## PRKAR2A (cAMP-dependent protein kinase type II-alpha regulatory subunit) in Homo sapiens (entries 1 to 292 of 1170)

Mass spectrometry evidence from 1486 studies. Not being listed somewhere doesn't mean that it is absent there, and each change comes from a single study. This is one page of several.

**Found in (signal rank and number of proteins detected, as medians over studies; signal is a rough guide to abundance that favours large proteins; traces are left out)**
* sperm | no. 160 of 3300 (8 studies, middle half 120 to 310)
* mural thrombus | no. 140 of 1700 (1 study)
* iPSC-derived dopaminergic neurons | no. 440 of 8800 (1 study)
* soleus muscle | no. 330 of 4700 (2 studies, 240 to 420)
* pancreatic neuroendocrine neoplasm | no. 410 of 7000 (1 study)
* SCC13 cells | no. 330 of 4400 (1 study)
* HepaRG cells | no. 240 of 2200 (3 studies, 190 to 650)
* VCaP cells | no. 440 of 7100 (1 study)
* induced neurons | no. 410 of 5900 (5 studies, 160 to 790)
* BeWo b30 cells | no. 340 of 4000 (1 study)
* colon goblet cells | no. 460 of 6800 (1 study)
* semen | no. 200 of 1300 (2 studies, 190 to 200)
* medulloblastoma tumor | no. 510 of 8300 (1 study)
* left atrium | no. 420 of 5300 (1 study)
* right atrium | no. 430 of 5200 (2 studies, 400 to 460)
* midbrain organoids | no. 390 of 4400 (2 studies, 180 to 610)
* glomeruli | no. 370 of 3800 (2 studies, 310 to 440)
* nasal epithelium ALI culture | no. 390 of 4300 (1 study)
* nasal epithelium ALI culture (Homo sapiens with Severe acute respiratory syndrome coronavirus 2) | no. 400 of 4300 (1 study)
* endothelial cells | no. 430 of 4300 (1 study)
* right ventricle myocardium | no. 340 of 2600 (1 study)
* cortical organoids | no. 470 of 4900 (4 studies, 370 to 800)
* coronary artery | no. 200 of 880 (1 study)
* naive pluripotent stem cells | no. 440 of 4300 (1 study)
* entorhinal cortex | no. 470 of 4800 (1 study)
* transplanted colon organoids | no. 460 of 4700 (1 study)
* colorectal adenoma | no. 490 of 5200 (2 studies, 440 to 550)
* KM12SM cells | no. 560 of 6700 (1 study)
* cardiac organoids | no. 500 of 5200 (2 studies, 220 to 790)
* Huh7 cells (Homo sapiens with SARS coronavirus) | no. 570 of 6500 (1 study)
* MD55A3 cells | no. 620 of 7700 (1 study)
* iPSC-derived retinal pigment epithelium | no. 620 of 7600 (1 study)
* stem cell-derived cardiomyocyte aggregates | no. 450 of 4000 (1 study)
* small airway | no. 370 of 2600 (1 study)
* KM12C cells | no. 590 of 6800 (1 study)
* intestinal epithelial cell monolayers | no. 530 of 5500 (1 study)
* honeycomb cyst airway | no. 430 of 3500 (1 study)
* MFM223 and MDA-MB-231 cells | no. 600 of 6900 (1 study)
* mammary xenograft tumor (Homo sapiens with Mus musculus) | no. 660 of 8100 (1 study)
* left ventricle | no. 550 of 5600 (4 studies, 360 to 970)
* retinal pigment epithelium | no. 630 of 7100 (1 study)
* iPSC-derived astrocytes (Homo sapiens with JC polyomavirus) | no. 650 of 7600 (1 study)
* skeletal muscle | no. 340 of 2100 (17 studies, middle half 300 to 410)
* left ventricle myocardium | no. 390 of 2700 (3 studies, 380 to 540)
* uterine fluid | no. 370 of 2400 (1 study)
* tumor | no. 600 of 6200 (1 study)
* retina | no. 490 of 4100 (2 studies, 440 to 540)
* aortic smooth muscle cells | no. 560 of 5300 (1 study)
* lung airway cells | no. 300 of 1500 (1 study)
* testis | no. 490 of 3900 (2 studies, 280 to 690)
* kidney tubules | no. 550 of 5000 (1 study)
* CA1 region of hippocampus | no. 570 of 5300 (1 study)
* perirhinal cortex | no. 550 of 4900 (1 study)
* infrarenal aorta | no. 380 of 2300 (1 study)
* SW480 and SW620 cells | no. 490 of 3700 (1 study)
* interventricular septum | no. 590 of 5400 (1 study)
* synovial membrane | no. 670 of 7000 (1 study)
* melanoma | no. 690 of 7300 (3 studies, 680 to 1500)
* adipocytes | no. 490 of 3700 (2 studies, 430 to 560)
* Huh7 cells (Homo sapiens with MERS coronavirus) | no. 670 of 6900 (1 study)
* thoracic aorta | no. 670 of 6800 (1 study)
* adipose tissue mast cells | no. 440 of 3000 (1 study)
* KCNR cells | no. 770 of 8700 (1 study)
* mitral valve | no. 450 of 3000 (1 study)
* GP2d cells | no. 650 of 6200 (1 study)
* CD4+CCR6+ T cells | no. 590 of 5000 (1 study)
* pancreatic islets | no. 580 of 4700 (3 studies, 560 to 620)
* iPSC-derived cortical neurons | no. 630 of 5500 (2 studies, 190 to 1100)
* differentiated neural progenitor cells | no. 660 of 5900 (1 study)
* thyroid gland | no. 550 of 4000 (3 studies, 370 to 720)
* substantia nigra | no. 610 of 4800 (3 studies, 610 to 820)
* low-grade serous ovarian carcinoma cell lines | no. 660 of 5500 (1 study)
* Huh7 cells (Homo sapiens with Severe acute respiratory syndrome coronavirus 2) | no. 680 of 5900 (2 studies)
* medulloblastoma | no. 780 of 7700 (2 studies, 490 to 1100)
* PSN1 cells | no. 850 of 8900 (1 study)
* hippocampal graft (Homo sapiens with Mus musculus) | no. 780 of 7600 (1 study)
* olfactory mucosa | no. 520 of 3300 (1 study)
* skin mast cells | no. 490 of 2900 (1 study)
* pancreatic β-like cell spheroids | no. 440 of 2400 (1 study)
* visceral adipose tissue | no. 430 of 2300 (3 studies, 360 to 900)
* type 1 skeletal muscle fibers | no. 390 of 1900 (1 study)
* parietal cortex | no. 550 of 3700 (1 study)
* pancreas | no. 610 of 4500 (5 studies, 300 to 930)
* cortical neurons | no. 420 of 2200 (1 study)
* skeletal muscle fibers | no. 420 of 2200 (7 studies, 220 to 600)
* SNU-423 cells | no. 740 of 6600 (1 study)
* prostate tumor orthograft (Homo sapiens with Mus musculus) | no. 500 of 3000 (1 study)
* internal thoracic artery endothelial cells | no. 500 of 3000 (1 study)
* jejunal mucosa | no. 740 of 6400 (1 study)
* ovarian carcinoma | no. 620 of 4400 (1 study)
* U251 cells | no. 680 of 5400 (3 studies, 680 to 860)
* 293T cells (Homo sapiens with Severe acute respiratory syndrome coronavirus 2) | no. 810 of 7600 (1 study)
* subcutaneous adipose tissue | no. 520 of 3100 (4 studies, 230 to 1400)
* skin tumor | no. 750 of 6500 (1 study)
* LX-2 cells | no. 800 of 7300 (2 studies, 780 to 820)
* kidney tubulointerstitium | no. 780 of 6800 (1 study)
* breast | no. 480 of 2600 (5 studies, 250 to 730)
* iris | no. 500 of 2800 (1 study)
* occipital cortex | no. 590 of 3800 (1 study)
* ovary | no. 570 of 3600 (2 studies, 480 to 670)
* cancer cell lines | no. 800 of 6900 (2 studies, 780 to 810)
* differentiated neurons | no. 540 of 3200 (1 study)
* exocrine pancreas | no. 730 of 5800 (2 studies, 530 to 930)
* C3A cells | no. 560 of 3400 (1 study)
* heart | no. 510 of 2800 (5 studies, 330 to 680)
* cartilage chondrocytes | no. 540 of 3100 (1 study)
* SK-BR-3 cells | no. 720 of 5600 (3 studies, 560 to 840)
* 2-cell embryo | no. 760 of 6100 (1 study)
* type 2 skeletal muscle fibers | no. 420 of 1900 (1 study)
* right atrial appendage | no. 610 of 3900 (1 study)
* kidney tubular epithelial cells | no. 940 of 9200 (1 study)
* Mast97 cells | no. 920 of 8700 (1 study)
* cortical plate | no. 500 of 2600 (1 study)
* colon mucosa | no. 610 of 3700 (4 studies, 460 to 670)
* enteroids | no. 790 of 6300 (1 study)
* MDA-MB-231-LM2 cells | no. 750 of 5600 (1 study)
* air-liquid interface bronchial epithelial cultures (Homo sapiens with Rhinovirus C) | no. 440 of 1900 (1 study)
* glomerulus | no. 430 of 1800 (5 studies, 410 to 840)
* Ewing sarcoma xenograft tumors (Homo sapiens with Mus musculus) | no. 750 of 5600 (1 study)
* temporal lobe | no. 620 of 3800 (1 study)
* colon submucosa/wall | no. 550 of 3000 (1 study)
* TIG-3 cells | no. 820 of 6700 (1 study)
* brain organoids (Homo sapiens with Oropouche virus) | no. 740 of 5200 (1 study)
* valve interstitial cells | no. 890 of 7600 (1 study)
* cancer-associated fibroblasts | no. 840 of 6700 (2 studies, 520 to 1200)
* choroid plexus organoids | no. 820 of 6300 (1 study)
* brown adipocytes | no. 570 of 3100 (1 study)
* dermal lymphatic endothelial cells | no. 710 of 4600 (1 study)
* SK-MEL-2 cells | no. 840 of 6600 (1 study)
* colorectal cancer organoids | no. 710 of 4600 (4 studies, 480 to 1600)
* iPSC-derived cardioids | no. 700 of 4600 (1 study)
* OECM-1 cells | no. 850 of 6700 (1 study)
* SW1463 cells | no. 980 of 8600 (1 study)
* organotypic epidermis | no. 860 of 6700 (1 study)
* mesangial cells | no. 870 of 6800 (1 study)
* Hep3B2.1-7 cells | no. 860 of 6600 (1 study)
* germinal vesicle oocytes | no. 820 of 6000 (1 study)
* dermal microvascular endothelial cells | no. 870 of 6700 (2 studies, 840 to 900)
* WI-38 cells | no. 540 of 2500 (1 study)
* exocrine pancreas parenchyma | no. 530 of 2500 (1 study)
* cerebral organoids | no. 810 of 5700 (8 studies, middle half 350 to 1000)
* jejunal enterocytes | no. 840 of 6200 (1 study)
* glioblastoma tumor | no. 600 of 3100 (1 study)
* Tig120 fibroblasts | no. 640 of 3500 (1 study)
* MAST109 cells | no. 1000 of 8700 (1 study)
* lung tumor | no. 750 of 4700 (5 studies, 640 to 3700)
* brainstem organoids | no. 600 of 3000 (1 study)
* temporal cortex | no. 760 of 4800 (2 studies, 720 to 790)
* melanoma tumor | no. 570 of 2700 (1 study)
* brain microvascular endothelial cells | no. 760 of 4900 (5 studies, 640 to 1200)
* 143B cells | no. 730 of 4500 (1 study)
* iPSC-derived cardiomyocytes | no. 840 of 6000 (7 studies, 600 to 2600)
* left atrial appendage | no. 510 of 2200 (1 study)
* iPSC-derived endothelial cells | no. 900 of 6700 (1 study)
* iPSC-derived neuronal cells | no. 960 of 7600 (1 study)
* pancreatic duct-like organoids | no. 790 of 5200 (2 studies, 750 to 830)
* metastatic pancreatic ductal adenocarcinoma tumor | no. 930 of 7000 (1 study)
* skin-derived mast cells | no. 710 of 4100 (1 study)
* 293T cells | no. 820 of 5400 (2 studies, 800 to 830)
* cultured cancer cells | no. 1000 of 8300 (1 study)
* HFFF2 cells | no. 910 of 6700 (1 study)
* prostate | no. 560 of 2500 (3 studies, 350 to 710)
* brain | no. 760 of 4700 (5 studies, 600 to 1100)
* hepatocytes | no. 670 of 3500 (7 studies, 490 to 960)
* rectal cancer | no. 710 of 4000 (1 study)
* NCI-H838 cells | no. 630 of 3100 (1 study)
* heart left ventricle | no. 620 of 3100 (5 studies, 390 to 650)
* UM-UC-3 cells | no. 720 of 4100 (2 studies, 350 to 1100)
* urothelial cells | no. 970 of 7500 (1 study)
* kidney | no. 620 of 3100 (8 studies, middle half 440 to 650)
* ovarian tumor | no. 960 of 7300 (3 studies, 840 to 1700)
* NIH:OVCAR-3 cells | no. 790 of 4900 (1 study)
* SW620 cells | no. 910 of 6500 (5 studies, 740 to 1700)
* oocytes | no. 490 of 1900 (1 study)
* kidney cortex | no. 630 of 3100 (3 studies, 240 to 740)
* NCI-H660 cells | no. 1100 of 9500 (1 study)
* dermis | no. 540 of 2300 (3 studies, 440 to 900)
* skin organoid epidermis | no. 950 of 7100 (1 study)
* hippocampus | no. 730 of 4100 (4 studies, 470 to 960)
* SaOS-2 cells | no. 950 of 7000 (1 study)
* HepAD38 cells | no. 750 of 4400 (1 study)
* NCI-H1568 cells | no. 960 of 7200 (1 study)
* U1 cells (Homo sapiens with Human immunodeficiency virus 1) | no. 920 of 6400 (1 study)
* SiHa cells (Homo sapiens with Human papillomavirus type 16) | no. 720 of 3900 (1 study)
* adrenal gland | no. 910 of 6300 (3 studies, 580 to 960)
* NCI-H1975 cells | no. 850 of 5500 (2 studies, 780 to 920)
* luminal progenitor cells | no. 880 of 5800 (1 study)
* Huh7 cells | no. 950 of 6900 (13 studies, middle half 760 to 1400)
* primary hepatocytes | no. 810 of 4900 (3 studies, 600 to 810)
* telencephalic organoids | no. 890 of 5900 (1 study)
* renal proximal tubular epithelial cells | no. 1000 of 7500 (1 study)
* frontal cortex | no. 690 of 3500 (6 studies, 360 to 1200)
* BJ-5ta cells | no. 930 of 6400 (1 study)
* pancreatic tumor | no. 830 of 5100 (4 studies, 510 to 980)
* liver sinusoidal endothelial cells | no. 960 of 6800 (1 study)
* colon | no. 770 of 4300 (9 studies, middle half 380 to 840)
* adrenal medulla | no. 580 of 2400 (1 study)
* coronary artery smooth muscle cells | no. 740 of 4000 (1 study)
* prostate cancer cells | no. 990 of 7100 (3 studies, 490 to 1400)
* placenta barrier model | no. 980 of 7000 (1 study)
* LS180 cells | no. 1200 of 11000 (1 study)
* prostate cancer organoids | no. 990 of 7100 (1 study)
* MCF7-TR cells | no. 660 of 3100 (1 study)
* coronary artery endothelial cells | no. 660 of 3100 (3 studies, 560 to 990)
* induced hepatocytes | no. 910 of 5900 (1 study)
* urothelial cells (Homo sapiens with BK polyomavirus) | no. 1000 of 7500 (1 study)
* BLM cells | no. 1000 of 7700 (1 study)
* memory T cells | no. 890 of 5500 (1 study)
* A549 cells (Homo sapiens with Simian adenovirus Y25 with Severe acute respiratory syndrome coronavirus 2) | no. 960 of 6400 (1 study)
* liver spheroids | no. 730 of 3700 (2 studies, 580 to 880)
* Patu-T cells | no. 630 of 2800 (1 study)
* intestine | no. 580 of 2400 (2 studies, 430 to 730)
* olfactory bulb | no. 660 of 3000 (2 studies, 460 to 860)
* hepatocyte-like cells | no. 680 of 3300 (1 study)
* metastatic tumor | no. 550 of 2100 (1 study)
* glioma stem cells | no. 1000 of 7000 (3 studies, 630 to 1500)
* pleura | no. 900 of 5500 (1 study)
* paraganglioma | no. 710 of 3500 (1 study)
* fibroblasts (Homo sapiens with human cytomegalovirus) | no. 980 of 6600 (1 study)
* HMC3 cells | no. 1100 of 8100 (2 studies, 740 to 1400)
* lung | no. 670 of 3100 (9 studies, middle half 550 to 810)
* urinary bladder | no. 820 of 4600 (1 study)
* synovial fibroblasts | no. 770 of 4100 (2 studies, 730 to 810)
* bone marrow mesenchymal stromal cells | no. 850 of 4800 (2 studies, 720 to 970)
* blood outgrowth endothelial cells | no. 1100 of 8300 (1 study)
* VL-17A cells | no. 950 of 6100 (1 study)
* H1299 cells | no. 1000 of 7300 (3 studies, 950 to 1000)
* NCI-H929 cells | no. 1100 of 8500 (1 study)
* renal proximal tubular epithelial cells (Homo sapiens with BK polyomavirus) | no. 1100 of 7500 (1 study)
* HFFF-TERT fibroblasts (Homo sapiens with Human betaherpesvirus 5) | no. 1000 of 7000 (2 studies, 940 to 1100)
* HUVEC | no. 950 of 6000 (7 studies, 700 to 1400)
* upper respiratory tract swabs (Homo sapiens with Severe acute respiratory syndrome coronavirus 2) | no. 430 of 1200 (1 study)
* HEK293T cells | no. 830 of 4500 (49 studies, middle half 690 to 1100)
* CD34+ hematopoietic stem/progenitor cells | no. 1000 of 7000 (1 study)
* SNU-C5 cells (Homo sapiens with Escherichia coli) | no. 1200 of 9100 (1 study)
* mammary gland | no. 380 of 950 (1 study)
* jejunal enteroids | no. 1000 of 6700 (1 study)
* neural retina | no. 360 of 810 (1 study)
* bone marrow stromal cells | no. 660 of 2800 (2 studies, 500 to 820)
* carotid atherosclerotic plaque | no. 690 of 3000 (2 studies, 320 to 1100)
* cardiac endothelial cells | no. 1100 of 8400 (1 study)
* liver metastasis | no. 1100 of 7000 (1 study)
* PC-3 cells | no. 960 of 5800 (10 studies, middle half 870 to 1100)
* KBM-7 cells | no. 1100 of 7500 (1 study)
* neuroepithelial stem cells | no. 720 of 3200 (1 study)
* LUHMES cells | no. 870 of 4700 (2 studies, 770 to 970)
* U-87 MG cells | no. 910 of 5200 (4 studies, 800 to 1400)
* MRC-5 cells (Homo sapiens with Simian adenovirus Y25 with Severe acute respiratory syndrome coronavirus 2) | no. 980 of 5900 (1 study)
* glioblastoma | no. 770 of 3600 (7 studies, 220 to 2000)
* myoblasts | no. 660 of 2700 (2 studies, 540 to 780)
* Huh1 cells | no. 980 of 5900 (2 studies, 960 to 1000)
* breast tumor | no. 730 of 3200 (9 studies, middle half 670 to 850)
* neurons | no. 970 of 5800 (1 study)
* liver endothelial cells | no. 1200 of 8400 (1 study)
* HEK293 Flp-In cells | no. 1200 of 8400 (1 study)
* iPSC-derived microglia | no. 890 of 4800 (4 studies, 750 to 960)
* A2780 cells | no. 1100 of 7300 (3 studies, 980 to 1700)
* cervical squamous cell carcinoma cells | no. 1000 of 6300 (1 study)
* NCI-H2030 cells | no. 970 of 5600 (2 studies, 740 to 1200)
* umbilical cord blood | no. 600 of 2200 (1 study)
* microglia | no. 1100 of 7200 (1 study)
* SK-MEL-239 cells | no. 890 of 4700 (1 study)
* lentoid bodies | no. 1200 of 8700 (1 study)
* GAMG cells | no. 1100 of 7000 (2 studies, 930 to 1300)
* meningioma | no. 520 of 1600 (2 studies, 480 to 570)
* iPSC-derived neural cells | no. 1200 of 8300 (1 study)
* SNU-C5 cells | no. 1200 of 8000 (1 study)
* LS1034 cells | no. 1200 of 7900 (1 study)
* HEK293T cells (Homo sapiens with Severe acute respiratory syndrome coronavirus 2) | no. 950 of 5200 (1 study)
* IMR-90 cells | no. 1100 of 7500 (1 study)
* BT-20 cells | no. 1000 of 6000 (2 studies, 910 to 1100)
* fibroblasts (Homo sapiens with Murine respirovirus) | no. 1100 of 7300 (1 study)
* iPSC-derived neurons | no. 1100 of 6800 (6 studies, 650 to 2800)
* HFFF-TERT fibroblasts (Homo sapiens with Vaccinia virus) | no. 1100 of 6900 (2 studies, 890 to 1300)
* kidney organoids | no. 820 of 3800 (2 studies, 420 to 1200)
* myoblasts (Homo sapiens with Zika virus) | no. 760 of 3300 (1 study)
* Calu-3 cells | no. 1100 of 7400 (2 studies, 1000 to 1300)
* ARPE-19 cells | no. 1100 of 6600 (2 studies, 1000 to 1100)
* RC-K8 cells | no. 1200 of 7800 (1 study)
* myotubes | no. 670 of 2500 (3 studies, 430 to 1100)
* IGROV1 cells | no. 960 of 5200 (1 study)
* SK-MEL-28 cells | no. 1100 of 7000 (2 studies, 930 to 1300)
* endothelial colony forming cells | no. 1200 of 8300 (1 study)
* cerebral cortex | no. 990 of 5500 (5 studies, 660 to 1200)
* HFFF-TERT fibroblasts | no. 1100 of 6900 (2 studies, 870 to 1400)
* SK-N-SH cells (Homo sapiens with Severe acute respiratory syndrome coronavirus 2) | no. 920 of 4600 (1 study)
* RMG-1 cells | no. 680 of 2500 (1 study)
* hepatic stellate cells | no. 1100 of 6400 (1 study)
* pluripotent stem cell-derived neurons | no. 860 of 4100 (1 study)
* AC16 cells (Homo sapiens with Severe acute respiratory syndrome coronavirus 2) | no. 900 of 4400 (1 study)
* naive T cells | no. 1000 of 5400 (1 study)
* iPSC-derived astrocytes | no. 1100 of 6800 (4 studies, 1000 to 1200)